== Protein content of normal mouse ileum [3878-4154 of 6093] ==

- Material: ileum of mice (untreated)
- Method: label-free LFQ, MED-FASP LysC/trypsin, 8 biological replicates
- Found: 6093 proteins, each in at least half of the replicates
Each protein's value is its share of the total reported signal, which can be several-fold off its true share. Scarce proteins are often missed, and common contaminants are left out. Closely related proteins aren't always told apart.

3878. Nuclear receptor corepressor 1 (Ncor1) — 15 ppm
3879. TRIO and F-actin binding protein (Triobp) — 15 ppm
3880. Synaptosomal-associated protein 47 (Snap47) — 15 ppm
3881. Integrator complex subunit 6 (Ints6) — 15 ppm
3882. Integrator complex subunit 8 (Ints8) — 15 ppm
3883. Protein HEXIM1 (Hexim1) — 15 ppm
3884. Zinc finger protein 638 (Znf638) — 15 ppm
3885. Membrane-associated phosphatidylinositol transfer protein 1 (Pitpnm1) — 15 ppm, seen in 7 of 8
3886. E3 ubiquitin-protein ligase TRIM47 (Trim47) — 15 ppm
3887. Oxysterol-binding protein-related protein 11 (Osbpl11) — 15 ppm
3888. Coiled-coil domain-containing protein 43 (Ccdc43) — 15 ppm
3889. Cytidine deaminase (Cda) — 15 ppm
3890. Protein FRG1 (Frg1) — 15 ppm
3891. Lymphocyte-specific helicase (Hells) — 15 ppm
3892. Signal recognition particle 9 kDa protein (Srp9) — 15 ppm
3893. Complex I intermediate-associated protein 30, mitochondrial (Ndufaf1) — 15 ppm
3894. Mitochondrial import inner membrane translocase subunit Tim8 A (Timm8a1) — 15 ppm
3895. Disheveled-associated activator of morphogenesis 1 (Daam1) — 15 ppm
3896. EKC/KEOPS complex subunit Tp53rkb (Tp53rkb) — 15 ppm
3897. SLAIN motif-containing protein 2 (Slain2) — 15 ppm
3898. Mitochondrial import inner membrane translocase subunit Tim29 (Timm29) — 15 ppm
3899. BRISC and BRCA1-A complex member 2 (Babam2) — 15 ppm
3900. Solute carrier family 2, facilitated glucose transporter member 2 (Slc2a2) — 15 ppm
3901. Reticulophagy regulator 2 (Retreg2) — 15 ppm
3902. RIKEN cDNA 2200002D01 gene (2200002D01Rik) — 15 ppm, seen in 7 of 8
3903. Formin-binding protein 1 (Fnbp1) — 15 ppm
3904. Solute carrier family 37 (glucose-6-phosphate transporter), member 4 (Slc37a4) — 15 ppm
3905. Coiled-coil domain-containing protein 93 (Ccdc93) — 14 ppm
3906. Sterol O-acyltransferase 2 (Soat2) — 14 ppm
3907. Fatty acid-binding protein 5 (Fabp5) — 14 ppm
3908. Cytohesin-1 (Cyth1) — 14 ppm
3909. Exosome complex exonuclease RRP42 (Exosc7) — 14 ppm
3910. Very-long-chain (3R)-3-hydroxyacyl-CoA dehydratase 2 (Hacd2) — 14 ppm
3911. DDB1- and CUL4-associated factor 8 (Dcaf8) — 14 ppm
3912. Prothrombin (F2) — 14 ppm
3913. Myeloid leukemia factor 2 (Mlf2) — 14 ppm
3914. 3-ketodihydrosphingosine reductase (Kdsr) — 14 ppm
3915. Regenerating islet-derived protein 4 (Reg4) — 14 ppm
3916. Small ribosomal subunit protein uS14m (Mrps14) — 14 ppm
3917. Tubulointerstitial nephritis antigen-like (Tinag) — 14 ppm
3918. Periodic tryptophan protein 1 homolog (Pwp1) — 14 ppm
3919. Protein kish-A (Tmem167a) — 14 ppm, seen in 5 of 8
3920. Uridine-cytidine kinase 1 (Uck1) — 14 ppm
3921. Transcobalamin-2 (Tcn2) — 14 ppm
3922. Macrophage mannose receptor 1 (Mrc1) — 14 ppm
3923. Eukaryotic elongation factor 2 kinase (Eef2k) — 14 ppm
3924. DENN domain-containing protein 10 (Dennd10) — 14 ppm
3925. Protein argonaute-1 (Ago1) — 14 ppm
3926. Ubiquitin-like domain-containing CTD phosphatase 1 (Ublcp1) — 14 ppm
3927. Tudor-interacting repair regulator protein (Nudt16l1) — 14 ppm
3928. DnaJ homolog subfamily C member 1 (Dnajc1) — 14 ppm
3929. Up-regulator of cell proliferation (Urgcp) — 14 ppm
3930. Complement C5 (C5) — 14 ppm
3931. Uridine-cytidine kinase 2 (Uck2) — 14 ppm
3932. Large ribosomal subunit protein bL21m (Mrpl21) — 14 ppm
3933. FAT atypical cadherin 1 (Fat1) — 14 ppm
3934. YTH domain-containing family protein 1 (Ythdf1) — 14 ppm
3935. Ras GTPase-activating protein 4 (Rasa4) — 14 ppm
3936. Vacuolar protein sorting 13D (Vps13d) — 14 ppm
3937. dCTP pyrophosphatase 1 (Dctpp1) — 14 ppm
3938. Phospholysine phosphohistidine inorganic pyrophosphate phosphatase (Lhpp) — 14 ppm
3939. Bromodomain-containing protein 2 (Brd2) — 14 ppm
3940. N-acetylglucosamine-6-sulfatase (Gns) — 14 ppm
3941. Signal transducing adapter molecule 2 (Stam2) — 14 ppm
3942. Cytospin-B (Specc1) — 14 ppm
3943. Carbonic anhydrase 9 (Ca9) — 14 ppm
3944. Carbonic anhydrase-related protein (Ca8) — 14 ppm
3945. Motile sperm domain-containing protein 2 (Mospd2) — 14 ppm
3946. Schlafen family member 9 (Slfn9) — 14 ppm
3947. Voltage-dependent calcium channel subunit alpha-2/delta-1 (Cacna2d1) — 14 ppm
3948. [Pyruvate dehydrogenase (acetyl-transferring)] kinase isozyme 1, mitochondrial (Pdk1) — 14 ppm
3949. LRAT domain containing 1 (Lratd2) — 14 ppm
3950. Transcription initiation factor IIB (Gtf2b) — 14 ppm
3951. Diacylglycerol kinase zeta (Dgkz) — 14 ppm
3952. Adenylate kinase isoenzyme 1 (Ak1) — 14 ppm
3953. ATP-binding cassette sub-family G member 8 (Abcg8) — 14 ppm
3954. Regulatory-associated protein of mTOR (Rptor) — 14 ppm
3955. Galactose-1-phosphate uridylyltransferase (Galt) — 14 ppm
3956. LIM domain-containing protein 1 (Limd1) — 14 ppm
3957. Protein PALS2 (Pals2) — 14 ppm
3958. RNA N(6)-adenosine-methyltransferase METTL16 (Mettl16) — 14 ppm
3959. Striatin-interacting protein 1 (Strip1) — 14 ppm
3960. Leucine carboxyl methyltransferase 1 (Lcmt1) — 14 ppm
3961. Endoplasmic reticulum lectin 1 (Erlec1) — 14 ppm
3962. Threonylcarbamoyl-AMP synthase (Yrdc) — 14 ppm
3963. Cell division cycle protein 23 homolog (Cdc23) — 14 ppm
3964. Cohesin subunit SA-1 (Stag1) — 14 ppm
3965. E3 ubiquitin-protein ligase MYCBP2 (Mycbp2) — 14 ppm
3966. IgG receptor FcRn large subunit p51 (Fcgrt) — 14 ppm
3967. Vacuolar-sorting protein SNF8 (Snf8) — 14 ppm
3968. Capping protein-inhibiting regulator of actin dynamics (Cracd) — 14 ppm
3969. Flotillin-1 (Flot1) — 14 ppm
3970. Biogenesis of lysosome-related organelles complex 1 subunit 3 (Bloc1s3) — 14 ppm
3971. Pleckstrin homology domain-containing family O member 2 (Plekho2) — 14 ppm
3972. Alpha-1,2-mannosyltransferase ALG9 (Alg9) — 14 ppm
3973. Methylosome subunit pICln (Clns1a) — 14 ppm
3974. PDZ domain-containing protein 8 (Pdzd8) — 14 ppm
3975. WD repeat and FYVE domain-containing protein 1 (Wdfy1) — 14 ppm
3976. EH domain-containing protein 3 (Ehd3) — 14 ppm, seen in 7 of 8
3977. Regulator of G-protein signaling 10 (Rgs10) — 14 ppm
3978. Dual specificity protein phosphatase 23 (Dusp23) — 14 ppm
3979. Pre-B-cell leukemia transcription factor-interacting protein 1 (Pbxip1) — 14 ppm
3980. Coagulation factor XIII A chain (F13a1) — 14 ppm
3981. Proline-rich protein 15-like protein (Prr15l) — 14 ppm
3982. Histone deacetylase complex subunit SAP130 (Sap130) — 14 ppm
3983. Carboxypeptidase Q (Cpq) — 14 ppm
3984. APOBEC1 complementation factor (A1cf) — 14 ppm
3985. Disabled homolog 2-interacting protein (Dab2ip) — 14 ppm
3986. tRNA (guanine(27)-N(2))-dimethyltransferase (Trmt1l) — 14 ppm
3987. E3 ubiquitin-protein ligase CHIP (Stub1) — 14 ppm
3988. Integrator complex subunit 13 (IntS13) — 14 ppm, seen in 6 of 8
3989. Cytochrome P450 4V2 (Cyp4v2) — 14 ppm
3990. Mediator of RNA polymerase II transcription subunit 14 (Med14) — 14 ppm
3991. Ig kappa chain V-V region HP 93G7 (P01645) — 14 ppm
3992. Carboxypeptidase E (Cpe) — 14 ppm
3993. Poly(A) polymerase alpha (Papola) — 14 ppm
3994. Cyclin-dependent kinase 13 (Cdk13) — 14 ppm
3995. Tetraspanin-13 (Tspan13) — 14 ppm
3996. Protein FAM107B (Fam107b) — 14 ppm
3997. Phosphatidate phosphatase LPIN3 (Lpin3) — 14 ppm
3998. Integrator complex subunit 2 (Ints2) — 14 ppm
3999. Large ribosomal subunit protein uL29m (Mrpl47) — 14 ppm
4000. Vacuolar fusion protein MON1 homolog B (Mon1b) — 14 ppm
4001. DNA polymerase alpha catalytic subunit (Pola1) — 14 ppm
4002. Polyribonucleotide 5'-hydroxyl-kinase Clp1 (Clp1) — 14 ppm
4003. COMM domain-containing protein 10 (Commd10) — 14 ppm
4004. GPI-anchor transamidase component PIGU (Pigu) — 13 ppm
4005. Cyclin-dependent kinase 2 (Cdk2) — 13 ppm
4006. Dedicator of cytokinesis 11 (Dock11) — 13 ppm
4007. Renin receptor (Atp6ap2) — 13 ppm
4008. Retinal dehydrogenase 2 (Aldh1a2) — 13 ppm
4009. Protein mono-ADP-ribosyltransferase PARP10 (Parp10) — 13 ppm
4010. Pantetheinase (Vnn1) — 13 ppm
4011. HEAT repeat-containing protein 3 (Heatr3) — 13 ppm
4012. Magnesium-dependent phosphatase 1 (Mdp1) — 13 ppm
4013. Arf-GAP with GTPase, ANK repeat and PH domain-containing protein 1 (Agap1) — 13 ppm
4014. Evolutionarily conserved signaling intermediate in Toll pathway, mitochondrial (Ecsit) — 13 ppm
4015. 5'-3' exoribonuclease 1 (Xrn1) — 13 ppm
4016. Lysozyme C-2 (Lyz2) — 13 ppm
4017. Partner of Y14 and mago (Pym1) — 13 ppm
4018. L-2-hydroxyglutarate dehydrogenase, mitochondrial (L2hgdh) — 13 ppm
4019. Ectonucleotide pyrophosphatase/phosphodiesterase family member 1 (Enpp1) — 13 ppm
4020. Formin-binding protein 1-like (Fnbp1l) — 13 ppm
4021. Mitogen-activated protein kinase kinase kinase 20 (Map3k20) — 13 ppm
4022. Neurotensin/neuromedin N (Nts) — 13 ppm
4023. CCR4-NOT transcription complex subunit 10 (Cnot10) — 13 ppm
4024. Small ribosomal subunit protein uS17m (Mrps17) — 13 ppm
4025. G-protein coupled receptor-associated protein LMBRD2 (Lmbrd2) — 13 ppm
4026. General transcription factor IIF subunit 1 (Gtf2f1) — 13 ppm
4027. Leucine-rich repeat-containing protein 41 (Lrrc41) — 13 ppm
4028. Tyrosine-protein kinase FRK (Frk) — 13 ppm
4029. Phosphatidylinositol 4,5-bisphosphate 5-phosphatase A (Inpp5j) — 13 ppm
4030. Heme A synthase COX15 (Cox15) — 13 ppm
4031. Muscleblind like splicing regulator 1 (Mbnl1) — 13 ppm
4032. Peroxisomal membrane protein PMP34 (Slc25a17) — 13 ppm
4033. mRNA turnover protein 4 homolog (Mrto4) — 13 ppm
4034. PITH domain-containing protein 1 (Pithd1) — 13 ppm
4035. Large ribosomal subunit protein mL49 (Mrpl49) — 13 ppm
4036. Splicing factor 3B subunit 5 (Sf3b5) — 13 ppm
4037. Sterol O-acyltransferase 1 (Soat1) — 13 ppm
4038. Prefoldin subunit 3 (Vbp1) — 13 ppm
4039. Epithelial discoidin domain-containing receptor 1 (Ddr1) — 13 ppm
4040. Inactive phospholipase C-like protein 2 (Plcl2) — 13 ppm
4041. HCLS1-associated protein X-1 (Hax1) — 13 ppm
4042. Sorting nexin-18 (Snx18) — 13 ppm
4043. Eukaryotic translation initiation factor 4E type 2 (Eif4e2) — 13 ppm
4044. 26S proteasome non-ATPase regulatory subunit 9 (Psmd9) — 13 ppm
4045. Torsin-1B (Tor1b) — 13 ppm
4046. Actin-binding LIM protein 1 (Ablim1) — 13 ppm
4047. Microfibril-associated glycoprotein 4 (Mfap4) — 13 ppm
4048. Probable RNA polymerase II nuclear localization protein SLC7A6OS (Slc7a6os) — 13 ppm
4049. E3 ubiquitin-protein ligase CBL (Cbl) — 13 ppm
4050. Transmembrane protein 186 (Tmem186) — 13 ppm
4051. Methylmalonyl-CoA epimerase, mitochondrial (Mcee) — 13 ppm
4052. Phenylalanine--tRNA ligase, mitochondrial (Fars2) — 13 ppm
4053. Serine/threonine-protein phosphatase 2A 65 kDa regulatory subunit A beta isoform (Ppp2r1b) — 13 ppm
4054. DNA-directed RNA polymerase II subunit RPB7 (Polr2g) — 13 ppm
4055. WD repeat-containing protein 48 (Wdr48) — 13 ppm
4056. Heat shock 70 kDa protein 13 (Hspa13) — 13 ppm
4057. General transcription factor IIH subunit 4 (Gtf2h4) — 13 ppm
4058. STARD3 N-terminal-like protein (Stard3nl) — 13 ppm
4059. Four and a half LIM domains protein 2 (Fhl2) — 13 ppm
4060. Probable ATP-dependent RNA helicase DDX47 (Ddx47) — 13 ppm
4061. Lysosomal cobalamin transporter ABCD4 (Abcd4) — 13 ppm
4062. Autophagy-related protein 9A (Atg9a) — 13 ppm
4063. Phosphoinositide 3-kinase adapter protein 1 (Pik3ap1) — 13 ppm
4064. Rab GTPase-activating protein 1-like (Rabgap1l) — 13 ppm
4065. Alpha-2-antiplasmin (Serpinf2) — 13 ppm
4066. Glutathione hydrolase 6 (Ggt6) — 13 ppm
4067. Thioredoxin domain-containing protein 15 (Txndc15) — 13 ppm
4068. Distal membrane-arm assembly complex protein 1 (Dmac1) — 13 ppm
4069. 7-methylguanosine phosphate-specific 5'-nucleotidase (Nt5c3b) — 13 ppm
4070. Dolichyl-diphosphooligosaccharide--protein glycosyltransferase subunit TUSC3 (Tusc3) — 13 ppm, seen in 7 of 8
4071. DNA topoisomerase 3-beta-1 (Top3b) — 13 ppm, seen in 7 of 8
4072. Seipin (Bscl2) — 13 ppm, seen in 4 of 8
4073. Complement factor I (Cfi) — 13 ppm
4074. Putative RNA-binding protein Luc7-like 1 (Luc7l) — 13 ppm
4075. MICOS complex subunit Mic25 (Chchd6) — 13 ppm
4076. G-rich sequence factor 1 (Grsf1) — 13 ppm
4077. Beta-galactoside alpha-2,6-sialyltransferase 1 (St6gal1) — 13 ppm, seen in 7 of 8
4078. Tetratricopeptide repeat protein 39B (Ttc39b) — 13 ppm
4079. Bcl-2-like protein 13 (Bcl2l13) — 13 ppm
4080. Prefoldin subunit 6 (Pfdn6) — 13 ppm
4081. Glia maturation factor gamma (Gmfg) — 13 ppm
4082. Transmembrane protein 201 (Tmem201) — 13 ppm
4083. Protein PALS1 (Pals1) — 13 ppm
4084. Interleukin-10 receptor subunit beta (Il10rb) — 13 ppm
4085. Calmin (Clmn) — 13 ppm
4086. Ankyrin repeat and KH domain containing 1 (Ankhd1) — 13 ppm
4087. Myocardin-related transcription factor B (Mrtfb) — 13 ppm
4088. SNARE-associated protein Snapin (Snapin) — 13 ppm
4089. Nucleolar complex protein 4 homolog (Noc4l) — 13 ppm
4090. DDB1- and CUL4-associated factor 11 (Dcaf11) — 13 ppm
4091. GDP-Man:Man(3)GlcNAc(2)-PP-Dol alpha-1,2-mannosyltransferase (Alg11) — 13 ppm
4092. G protein-coupled receptor kinase 6 (Grk6) — 13 ppm
4093. OTU domain-containing protein 4 (Otud4) — 13 ppm
4094. RIKEN cDNA 2010106E10 gene (2010106E10Rik) — 13 ppm
4095. [Pyruvate dehydrogenase [acetyl-transferring]]-phosphatase 1, mitochondrial (Pdp1) — 13 ppm
4096. Replication protein A 14 kDa subunit (Rpa3) — 13 ppm
4097. GA-binding protein alpha chain (Gabpa) — 13 ppm
4098. Replication factor C subunit 5 (Rfc5) — 13 ppm
4099. Matrix remodeling-associated protein 8 (Mxra8) — 13 ppm
4100. EH domain-binding protein 1-like protein 1 (Ehbp1l1) — 13 ppm
4101. Nucleolar complex protein 2 homolog (Noc2l) — 13 ppm
4102. Transmembrane protein 9B (Tmem9b) — 13 ppm
4103. Large subunit GTPase 1 homolog (Lsg1) — 13 ppm
4104. 1-acyl-sn-glycerol-3-phosphate acyltransferase gamma (Agpat3) — 13 ppm
4105. U3 small nucleolar ribonucleoprotein protein IMP3 (Imp3) — 13 ppm
4106. Transcription factor Sp1 (Sp1) — 13 ppm
4107. Integrator complex subunit 9 (Ints9) — 13 ppm
4108. Protein spinster homolog 1 (Spns1) — 12 ppm
4109. N-alpha-acetyltransferase 35, NatC auxiliary subunit (Naa35) — 12 ppm
4110. GRIP1-associated protein 1 (Gripap1) — 12 ppm
4111. Arfaptin-2 (Arfip2) — 12 ppm
4112. TGF-beta-activated kinase 1 and MAP3K7-binding protein 1 (Tab1) — 12 ppm
4113. Transmembrane protein 65 (Tmem65) — 12 ppm, seen in 6 of 8
4114. Bridging integrator 2 (Bin2) — 12 ppm
4115. Neurobeachin like 1 (Nbeal1) — 12 ppm
4116. Poly(A) RNA polymerase, mitochondrial (Mtpap) — 12 ppm
4117. Transmembrane protein 45B (Tmem45b) — 12 ppm
4118. Alpha-1-acid glycoprotein 1 (Orm1) — 12 ppm
4119. Tyrosine-protein phosphatase non-receptor type 9 (Ptpn9) — 12 ppm
4120. Trans-1,2-dihydrobenzene-1,2-diol dehydrogenase (Dhdh) — 12 ppm
4121. E3 ubiquitin-protein ligase TRIM56 (Trim56) — 12 ppm
4122. Protein S100-A9 (S100a9) — 12 ppm
4123. Cyclin-dependent kinase 9 (Cdk9) — 12 ppm
4124. Carbohydrate deacetylase (Ydjc) — 12 ppm
4125. Oxysterol-binding protein (Osbpl7) — 12 ppm
4126. Growth hormone-inducible transmembrane protein (Ghitm) — 12 ppm
4127. Ras association (RalGDS/AF-6) and pleckstrin homology domains 1 (Raph1) — 12 ppm
4128. Chymotrypsin-like elastase family member 3B (Cela3b) — 12 ppm, seen in 7 of 8
4129. Regulation of nuclear pre-mRNA domain-containing protein 2 (Rprd2) — 12 ppm
4130. Interferon-inducible GTPase 1 (Iigp1) — 12 ppm
4131. Pleckstrin homology-like domain family B member 1 (Phldb1) — 12 ppm
4132. Phosphatidylinositol 5-phosphate 4-kinase type-2 alpha (Pip4k2a) — 12 ppm
4133. RNA polymerase II subunit A C-terminal domain phosphatase SSU72 (Ssu72) — 12 ppm, seen in 7 of 8
4134. Plasma alpha-L-fucosidase (Fuca2) — 12 ppm
4135. Adaptin ear-binding coat-associated protein 1 (Necap1) — 12 ppm
4136. Elongin-A (Eloa) — 12 ppm, seen in 7 of 8
4137. Cis-retinol/androgen dehydrogenase type 3 (Rdh9) — 12 ppm
4138. Solute carrier family 25 member 45 (Slc25a45) — 12 ppm
4139. Kinesin-like protein KIF21A (Kif21a) — 12 ppm
4140. Retinoic acid receptor RXR-alpha (Rxra) — 12 ppm
4141. Copper homeostasis protein cutC homolog (Cutc) — 12 ppm
4142. Large ribosomal subunit protein uL16m (Mrpl16) — 12 ppm
4143. DnaJ homolog subfamily B member 2 (Dnajb2) — 12 ppm
4144. Band 4.1-like protein 4B (Epb41l4b) — 12 ppm
4145. Nuclear factor 1 C-type (Nfic) — 12 ppm
4146. Serine/threonine-protein kinase VRK3 (Vrk3) — 12 ppm
4147. U6 snRNA-associated Sm-like protein LSm5 (Lsm5) — 12 ppm
4148. V-type proton ATPase 16 kDa proteolipid subunit c (Atp6v0c) — 12 ppm
4149. ER lumen protein-retaining receptor 1 (Kdelr1/Kdelr2) — 12 ppm, seen in 7 of 8
4150. RAC-alpha serine/threonine-protein kinase (Akt1) — 12 ppm
4151. Ubiquitin-conjugating enzyme E2 R2 (Ube2r2) — 12 ppm
4152. Arf-GAP with SH3 domain, ANK repeat and PH domain-containing protein 2 (Asap2) — 12 ppm
4153. CUB domain-containing protein 1 (Cdcp1) — 12 ppm
4154. WD repeat-containing protein 37 (Wdr37) — 12 ppm